B3KPX5, Asparaginyl-tRNA synthetase, Homo sapiens

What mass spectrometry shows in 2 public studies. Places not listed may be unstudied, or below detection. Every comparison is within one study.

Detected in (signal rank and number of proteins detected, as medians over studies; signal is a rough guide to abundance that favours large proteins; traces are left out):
• T2 cells  #2700 of 4700 (1 study)
• HaCaT cells  #3700 of 8400 (1 study)
• MCF7 cells  #4400 of 8300 (1 study)
• GAMG cells  #4500 of 7400 (1 study)